Sus scrofa SLA-7, Ig-like domain-containing protein

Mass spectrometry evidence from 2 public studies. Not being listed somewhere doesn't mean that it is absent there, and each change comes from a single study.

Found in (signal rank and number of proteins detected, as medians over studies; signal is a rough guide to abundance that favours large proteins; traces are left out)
distal colon [#110 of 3200 (1 study)]
stomach pylorus [#140 of 3000 (1 study)]
ileum [#140 of 3300 (1 study)]
duodenum [#160 of 3500 (1 study)]
cecum [#160 of 3500 (1 study)]
proximal colon [#170 of 3500 (1 study)]
jejunum [#340 of 3500 (1 study)]
anterior pituitary cells [#3300 of 6400 (1 study)]